== Map2k3 – Dual specificity mitogen-activated protein kinase kinase 3, Mus musculus [O09110] ==

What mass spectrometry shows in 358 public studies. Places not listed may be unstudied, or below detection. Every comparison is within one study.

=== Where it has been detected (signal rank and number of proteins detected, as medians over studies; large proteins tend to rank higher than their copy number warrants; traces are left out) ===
- blood myeloid cells  rank 790 of 6000 (1 study)
- LLC cells  rank 1100 of 5500 (1 study)
- lung adenocarcinoma cells  rank 1100 of 5500 (1 study)
- tibialis anterior muscle  rank 710 of 2000 (3 studies, 570 to 1100)
- B16 cells  rank 1200 of 5600 (1 study)
- diaphragm  rank 1300 of 6100 (1 study)
- muscle  rank 780 of 2200 (2 studies, 480 to 1100)
- tenocytes  rank 1300 of 6200 (1 study)
- C2C12 cells  rank 1400 of 6100 (2 studies, 530 to 2200)
- osteoclasts  rank 1000 of 3400 (1 study)
- quadriceps muscle  rank 1100 of 4000 (3 studies, 640 to 1300)
- hematopoietic progenitor cells  rank 1500 of 6600 (1 study)
- γδT17 cells  rank 1500 of 6100 (1 study)
- reticulocytes  rank 850 of 2000 (1 study)
- bone marrow neutrophils  rank 1200 of 3800 (2 studies, 1100 to 1200)
- extensor digitorum longus muscle  rank 780 of 1600 (1 study)
- blood plasma  rank 950 of 2400 (1 study)
- flexor digitorum brevis muscle  rank 800 of 1700 (1 study)
- NIH-3T3 cells  rank 1400 of 4900 (7 studies, 1300 to 3100)
- muscle stem cells  rank 1600 of 5900 (2 studies, 1000 to 2100)
- skeletal muscle  rank 1300 of 3700 (11 studies, middle half 740 to 1500)
- synovial fluid cells  rank 1200 of 3100 (1 study)
- heart left ventricle  rank 1400 of 4600 (4 studies, 1000 to 2100)
- RAW264.7 cells  rank 1600 of 5300 (3 studies, 1400 to 1900)
- gastrocnemius muscle  rank 1300 of 3400 (5 studies, 730 to 1900)
- immortalized bone marrow-derived macrophages  rank 1600 of 5100 (3 studies, 1100 to 3600)
- blood progenitor cells  rank 2000 of 8300 (1 study)
- bEnd.3 cells  rank 1700 of 5300 (2 studies, 1500 to 1800)
- E0771 cells  rank 1800 of 6000 (1 study)
- soleus muscle  rank 1500 of 4200 (5 studies, 950 to 2000)
- leukemia stem cells  rank 1800 of 6100 (2 studies, 1500 to 2000)
- spinal cord macrophages  rank 2200 of 8400 (1 study)
- Th17 cells  rank 1600 of 4600 (2 studies, 1400 to 1800)
- RAW264.7 cells (Mus musculus with Streptococcus suis)  rank 1300 of 2800 (1 study)
- liver sinusoidal endothelial cells  rank 1900 of 6500 (1 study)
- primary myoblasts  rank 1900 of 6000 (1 study)
- muscle-tendon junction  rank 1400 of 3400 (1 study)
- calvarial osteoblasts  rank 1700 of 4800 (1 study)
- intestinal epithelial cells  rank 2100 of 7300 (1 study)
- spleen  rank 2100 of 7500 (9 studies, middle half 2000 to 3300)
- pancreatic epithelial cells  rank 1800 of 5400 (1 study)
- bone marrow-derived macrophages  rank 2000 of 6200 (8 studies, middle half 1700 to 2500)
- CLU177 cells  rank 1600 of 4100 (1 study)
- ML-1 cells  rank 2100 of 7000 (1 study)
- MPC3 cells  rank 1300 of 2500 (1 study)
- colon  rank 2200 of 7500 (5 studies, 1800 to 3500)
- gastric epithelial cells  rank 1700 of 4400 (1 study)
- femur  rank 2100 of 6200 (1 study)
- thoracic aorta  rank 2400 of 7900 (1 study)
- NCU10K cells  rank 1600 of 3600 (1 study)
- bone marrow monocytes  rank 1700 of 4100 (1 study)
- glomeruli  rank 2700 of 9700 (1 study)
- forearm bone  rank 2200 of 6400 (1 study)
- cytotoxic T cells  rank 2200 of 6600 (5 studies, 2000 to 3200)
- B16-F10 cells  rank 2300 of 7400 (1 study)
- skin fibroblasts  rank 2000 of 5400 (1 study)
- natural killer cells  rank 1800 of 4600 (2 studies, 1400 to 2300)
- LM3 cells  rank 2100 of 5800 (1 study)
- embryonic fibroblasts  rank 2200 of 6400 (20 studies, middle half 1700 to 2500)
- pancreatic cancer organoids  rank 2000 of 5100 (1 study)
- muscle satellite cells  rank 1400 of 2700 (1 study)
- lymph node T cells  rank 2300 of 7000 (1 study)
- pelvis  rank 2200 of 6100 (1 study)
- saliva  rank 1500 of 2700 (1 study)
- IMG microglial cells  rank 2500 of 7700 (2 studies, 2300 to 2600)
- triceps brachii muscle  rank 1300 of 2000 (1 study)
- lung tumor-derived cells  rank 1300 of 2000 (1 study)
- pancreas  rank 2400 of 7000 (3 studies, 1400 to 4200)
- lung  rank 2300 of 6300 (13 studies, middle half 2100 to 2900)
- hepatocytes  rank 2500 of 7600 (3 studies, 1300 to 3200)
- B cells  rank 2400 of 6800 (2 studies, 1900 to 2800)
- rectus femoris muscle  rank 1500 of 2700 (1 study)
- fibroblasts  rank 2300 of 6400 (2 studies, 2000 to 2600)
- T-cell blasts  rank 1900 of 4100 (1 study)
- embryo head  rank 2500 of 7400 (1 study)
- cultured microglia  rank 2500 of 7000 (1 study)
- blood basophils  rank 1800 of 3700 (1 study)
- left atrium  rank 2200 of 5500 (1 study)
- right atrium  rank 2200 of 5500 (1 study)
- lung neutrophils  rank 1900 of 4000 (2 studies, 1800 to 2000)
- bone marrow  rank 2600 of 7600 (2 studies, 2500 to 2700)
- lung fibroblasts  rank 2500 of 7100 (1 study)
- CD8+ T cells  rank 2500 of 6800 (12 studies, middle half 2000 to 3000)
- AML cells  rank 2300 of 5600 (1 study)
- calvaria  rank 2100 of 4600 (1 study)
- KPK cells  rank 1900 of 3700 (1 study)
- bone marrow-derived dendritic cells  rank 1800 of 3200 (1 study)
- gonadal white adipocytes  rank 2700 of 7600 (1 study)
- preosteoclasts  rank 2300 of 5600 (1 study)
- CD4+ T cells  rank 2600 of 7100 (7 studies, 1700 to 3800)
- colon epithelial cells  rank 2600 of 6800 (3 studies, 2500 to 2700)
- liver  rank 2300 of 5400 (57 studies, middle half 2100 to 2800)
- gastruloids  rank 2200 of 5000 (1 study)
- cardiomyocytes  rank 2400 of 5800 (2 studies, 2000 to 2800)
- macrophages  rank 2400 of 5500 (2 studies, 1500 to 3300)
- visceral adipose tissue  rank 3000 of 8700 (1 study)
- distal colon  rank 2500 of 6000 (1 study)
- mammary tumor cells  rank 1700 of 2700 (1 study)
- intestinal organoids  rank 2400 of 5300 (2 studies, 2100 to 2600)
- subcutaneous adipose tissue  rank 3100 of 8700 (1 study)
- iKras PDAC cells  rank 2300 of 5100 (1 study)
- Hoxb8-derived neutrophils  rank 2100 of 3900 (1 study)
- proximal colon  rank 2600 of 5900 (1 study)
- naive CD8+ T cells  rank 2300 of 4700 (2 studies, 1900 to 2700)
- C2C12 myotubes  rank 2000 of 3700 (2 studies, 1500 to 2500)
- activated B cells  rank 3000 of 7800 (2 studies, 2900 to 3100)
- right ventricle  rank 2400 of 5000 (2 studies, 1800 to 3000)
- ileum  rank 2600 of 6100 (1 study)
- preMegE bone marrow progenitors  rank 2200 of 4200 (1 study)
- MH22a cells  rank 2700 of 6300 (1 study)
- Th2 cells  rank 2900 of 7200 (2 studies, 2200 to 3500)
- pericytes  rank 2400 of 5000 (1 study)
- spleen B cells  rank 2600 of 5900 (2 studies, 2300 to 3000)
- alveolar type 2 cells  rank 2100 of 3700 (1 study)
- Hoxb8-derived macrophages  rank 2500 of 5100 (2 studies, 2400 to 2600)
- immortalized macrophages  rank 2500 of 4900 (1 study)
- stomach  rank 3100 of 8000 (2 studies, 3000 to 3300)
- alveolar macrophages  rank 2200 of 4000 (1 study)
- Paneth cells (Mus musculus with Salmonella enterica)  rank 2400 of 4600 (1 study)
- kidney  rank 2900 of 6600 (11 studies, middle half 2600 to 3600)
- small intestine  rank 2900 of 6900 (1 study)
- intestine  rank 3100 of 7600 (3 studies, 2300 to 4800)
- nucleus pulposus  rank 2300 of 4300 (1 study)
- lung tumor  rank 2500 of 5000 (2 studies, 2100 to 3000)
- cancer-associated fibroblasts  rank 2700 of 5500 (1 study)
- Paneth cells  rank 2400 of 4600 (1 study)
- AML12 cells  rank 2300 of 4100 (3 studies, 1400 to 2700)
- J774A.1 cells  rank 2800 of 5900 (1 study)
- marginal zone B cells  rank 2600 of 4900 (1 study)
- T cells  rank 3000 of 6800 (2 studies, 2600 to 3500)
- GT1-7 cells  rank 2300 of 3700 (1 study)
- splenic marginal zone B cells  rank 2600 of 4900 (1 study)
- pre-B cells  rank 2100 of 3100 (1 study)
- colon epithelium (Mus musculus with Citrobacter rodentium)  rank 3000 of 6300 (1 study)
- embryonic stem cells  rank 2900 of 6000 (12 studies, middle half 2400 to 3300)
- mast cells  rank 3000 of 6600 (1 study)
- BV-2 cells  rank 3000 of 6200 (3 studies, 2400 to 4000)
- thymus  rank 3400 of 7900 (2 studies, 3200 to 3500)
- Hoxb8 progenitor cells  rank 2600 of 4800 (1 study)
- preCFU-E bone marrow progenitors  rank 2500 of 4400 (1 study)
- cecum  rank 2500 of 4200 (1 study)
- MEF cells  rank 2700 of 5100 (1 study)
- Hepa 1-6 cells  rank 3000 of 6100 (2 studies, 2900 to 3100)
- activated splenocytes  rank 2700 of 5000 (1 study)
- left ventricle  rank 2700 of 4900 (3 studies, 1900 to 3000)
- MIN6 cells  rank 3600 of 8300 (1 study)
- adipose tissue  rank 3200 of 6500 (1 study)
- Ba/F3 cells  rank 2900 of 5300 (2 studies, 2600 to 3200)
- jejunum  rank 3500 of 7600 (2 studies, 3200 to 3800)
- heart  rank 2700 of 4400 (19 studies, middle half 1900 to 3000)
- splenic red pulp macrophages  rank 3200 of 6400 (1 study)
- head  rank 3100 of 5800 (1 study)
- N9 microglia  rank 3200 of 6300 (1 study)
- mIMCD3 cells  rank 3100 of 5400 (1 study)
- liver endothelial cells  rank 2600 of 4100 (1 study)
- lineage-negative bone marrow cells  rank 2600 of 4000 (1 study)
- bone marrow pro/pre-B cells  rank 2700 of 4200 (1 study)
- spinal cord neural stem cells  rank 3100 of 5400 (1 study)
- spinal cord stem cell cultures  rank 3700 of 7700 (1 study)
- MutuDC cells  rank 3400 of 6400 (1 study)
- brain  rank 3800 of 7800 (3 studies, 3100 to 6200)
- activated CD4+ T cells  rank 2900 of 4600 (2 studies, 2600 to 3200)
- epididymal white adipose tissue  rank 3200 of 5500 (2 studies, 3100 to 3200)
- striatum  rank 3800 of 7800 (1 study)
- BMA3.1A7 cells  rank 3200 of 5500 (1 study)
- kidney glomerulus  rank 4000 of 8800 (1 study)
- microglia  rank 3700 of 7200 (4 studies, 1400 to 4800)
- brain endothelial cells  rank 3300 of 5500 (3 studies, 960 to 3800)
- podocytes  rank 3800 of 7400 (1 study)
- brown adipose tissue  rank 3400 of 6000 (5 studies, 1900 to 4200)
- embryo  rank 3400 of 5700 (1 study)
- ovary  rank 3800 of 6900 (2 studies, 3100 to 4500)
- anterior presomitic mesoderm  rank 4000 of 7500 (1 study)
- bone marrow inflammatory monocytes  rank 3800 of 6700 (1 study)
- small cell lung cancer cells  rank 3600 of 5700 (1 study)
- peritoneal macrophages  rank 3900 of 6800 (1 study)
- glomerulus  rank 3800 of 6200 (2 studies, 3400 to 4200)
- posterior presomitic mesoderm  rank 4200 of 7400 (1 study)
- kidney tubules  rank 4000 of 6600 (1 study)
- cortical astrocytes  rank 4000 of 6500 (1 study)
- somites  rank 4400 of 7500 (1 study)
- testis  rank 4600 of 7800 (4 studies, 2600 to 6100)
- spermatocytes  rank 4500 of 7000 (1 study)
- round spermatids  rank 4500 of 7000 (1 study)
- spermatogonia  rank 4800 of 7300 (1 study)
- pluripotent stem cells  rank 4800 of 7000 (1 study)
- pancreatic cancer cells  rank 4900 of 7100 (1 study)
- large intestine  rank 5000 of 7300 (1 study)
- hepatoma cells  rank 5700 of 8600 (1 study)

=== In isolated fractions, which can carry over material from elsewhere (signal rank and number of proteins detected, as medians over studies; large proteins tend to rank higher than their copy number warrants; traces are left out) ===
- gastrocnemius muscle, soluble fraction  rank 220 of 4300 (1 study)
- skeletal muscle, soluble fraction  rank 560 of 3100 (1 study)
- bone marrow, cytoplasm  rank 1100 of 7300 (1 study)
- bone marrow neutrophils, neutrophil extracellular traps  rank 940 of 4600 (1 study)
- heart left ventricle, soluble fraction  rank 920 of 3800 (1 study)
- mesothelial cells, membranes  rank 1100 of 3700 (1 study)
- C2C12 cells, cytoplasm  rank 1800 of 6900 (1 study)

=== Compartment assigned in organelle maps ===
- cytoplasm  liver

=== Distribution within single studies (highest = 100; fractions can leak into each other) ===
- liver 100, kidney 54, brain 34
- cultured microglia 100, BV-2 cells 35, microglia 15
- liver 100, kidney 48, brain 31
- fractions of 4T1 cells: small extracellular vesicles 100, large extracellular vesicles 98, blebbisomes 73, 2800 g pellet 30, down to motile vesicles 22

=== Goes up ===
- mouse Ba/F3 cells expressing FLT3-ITD with the insertion in the juxtamembrane domain; quizartinib (24 h) vs untreated: 1.5x (n=4)
- mouse embryonic fibroblasts and early iPSC colonies during reprogramming with Yamanaka factors; day 3 vs day 0 of reprogramming, wild-type: 1.6x (n=3)
- mouse embryonic fibroblasts and early iPSC colonies during reprogramming with Yamanaka factors; day 3 vs day 0 of reprogramming, CYLD-deficient: 2.9x (n=3)
- neutrophils differentiated from mouse Hoxb8 cells for 4 days vs mouse Hoxb8 cell-derived progenitors, before differentiation; day 4 neutrophils vs day 0 progenitors, control cells: 1.6x (n=3)
- mini-gut organoids grown from mouse Lgr5+ intestinal stem cells in Matrigel; differentiated enterocyte-like state (Wnt inhibition with IWP-2) vs crypt-like state (Wnt stimulation with CHIR99021): 1.7x (n=3)
- mini-gut organoids grown in Matrigel from mouse Lgr5+ intestinal stem cells; differentiated (Wnt inhibition, IWP-2) vs crypt-like (Wnt stimulation, CHIR99021): 1.7x (n=3)
- naive CD4+ T cells purified from spleens of mice; 24 h activation with anti-CD3/CD28 vs resting, young mice: 7.5x (n=3)
- sorted male germ cells from mouse testis; round spermatids vs late diplotene spermatocytes: 1.5x (n=3)
- in vitro polarised CD4+ T cells from spleen and lymph nodes of mice; HDAC1 knockout vs wild type, under classical Th2 polarisation: 1.4x (n=4)

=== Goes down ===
- CD19+ B cells sorted from lymph nodes of adult C57BL/6 mice; LPS and IL-4 (24 h) vs naive: 1.9x (n=3)
- B cells purified from lymph nodes of adult C57BL/6 mice; anti-CD40 + IL-4 (40 h) vs naive: 1.5x (n=3)
- B cells purified from lymph nodes of adult C57BL/6 mice; anti-IgM (40 h) vs naive: 1.6x (n=3)
- B cells purified from lymph nodes of adult C57BL/6 mice; anti-IgM + anti-CD40 (40 h) vs naive: 1.8x (n=3)
- B cells purified from lymph nodes of adult C57BL/6 mice; anti-IgM + anti-CD40 + IL-4 (40 h) vs naive: 1.7x (n=3)
- CD8 T cells sorted from lymph nodes of P14 TCR-transgenic mice after in vitro peptide stimulation; PD184352 (2 uM) vs no inhibitor, both GP33-stimulated for 24 h: 1.7x (n=3)
- EpCAM+ colonic epithelial cells sorted from distal colon of C57BL/6 mice; wild-type C. rodentium-attached cells (6 dpi) vs uninfected: 1.4x (n=3)
- EpCAM+ colonic epithelial cells sorted from distal colon of C57BL/6 mice; CRM12 C. rodentium-attached cells (6 dpi) vs uninfected: 1.4x (n=3)
- mouse embryonic stem cells (E14TG2a) differentiated towards epiblast-like cells; 48 h of epiblast-like cell induction vs untreated: 1.7x (n=4)
- mouse embryonic stem cells (E14TG2a) differentiated towards epiblast-like cells; 72 h of epiblast-like cell induction vs untreated: 1.9x (n=4)
- mouse E14Tg2a embryonic stem cells; serum/LIF steady state vs 2iL ground state: 2.1x (n=3)
- gastrocnemius muscle of adult male mice; COX10 knockout vs wild type: 1.7x (n=3)
- mouse embryonic stem cell-derived gastruloids; 96 h vs 0 h: 1.8x (n=3)
- immortalized bone-marrow-derived macrophages from mice; Pam3CSK4 (100 ng/mL, 6 h) vs untreated: 1.8x (n=3)
- immortalized bone-marrow-derived macrophages from mice; Pam3CSK4 priming then transfected Kdo2-lipid A vs untreated: 1.9x (n=3)
- immortalized bone-marrow-derived macrophages from mice; Pam3CSK4 priming then transfected lipid IVa vs untreated: 1.6x (n=3)
- kidney of adult male C57Bl6 mice; 30% caloric restriction vs ad libitum feeding, both with vehicle: quantified only in ad libitum (n=5)
- liver of C57BL/6N-background mice; Apc/Smad4 intestinal cancer cachexia vs wild-type littermates, females: 1.4x (n=2)
- liver of C57BL/6N-background mice; Apc/Smad4 intestinal cancer cachexia vs wild-type littermates, males: 1.6x (n=2)
- livers of adult female mice after 24 h fasting; hepatocyte Tsc1 knockout with RagA GTP vs wild type: 1.3x (n=4)
- liver of mice; liver-specific Lonp1 knockout vs wild type: 1.9x (n=3)
- sorted blood reticulocytes of mice; Maea conditional knockout vs wild type: 1.4x (n=3)
- sorted blood reticulocytes of mice; Maea conditional knockout (Vav1-Cre) vs wild type: 1.4x (n=2)

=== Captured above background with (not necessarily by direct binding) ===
- anti-FLAG pull-downs from Atg7 knockout mouse embryonic fibroblasts; ATG7(2) pull-down vs empty vector pull-down: 2.2x (n=3)
- streptavidin pull-downs from quadriceps muscle of adult mice; titin-BioID knock-in vs wild type: 15x (n=3)

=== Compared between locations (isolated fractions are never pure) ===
- extracellular vesicles from mouse 4T1 breast cancer cells; MoVes vs small EVs: 3.9x lower (n=3)
- extracellular vesicles from mouse 4T1 breast cancer cells; MoVes vs large EVs: 4.8x lower (n=3)
- Mus musculus; kidney vs brain: 1.6x higher (n=2)
- Mus musculus; kidney vs brain: 1.5x higher (n=2)
- Mus musculus; liver vs brain: 2.9x higher (n=2)
- Mus musculus; liver vs brain: 3.2x higher (n=2)
- Mus musculus T-cell blasts; TIS vs parental cell lysate: 3x lower (n=3)
- Mus musculus T-cell blasts; exosomes vs parental cell lysate: 2.1x lower (n=3)
- soleus muscle of mice, dissected into parts; tendon vs central muscle: 2.5x lower (n=4)
- soleus muscle of mice, dissected into parts; tendon vs muscle-tendon junction: 2.4x lower (n=4)

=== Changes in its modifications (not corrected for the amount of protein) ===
- S218 phosphorylation (O09110): 3T3-L1 adipocytes differentiated in culture from fibroblasts; BCNU and auranofin (2 h) vs untreated, both without insulin: 1.9x higher (n=4)